Danio rerio Cytochrome P450, family 2, subfamily Y, polypeptide 3 (si:zfos-411a11.2)

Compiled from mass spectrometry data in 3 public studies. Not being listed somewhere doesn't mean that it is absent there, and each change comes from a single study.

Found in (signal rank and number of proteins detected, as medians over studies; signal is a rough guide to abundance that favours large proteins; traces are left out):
liver [rank 1100 of 5200 (1 study)]
larval trunk [rank 2200 of 5700 (1 study)]
embryo [rank 3700 of 7700 (1 study)]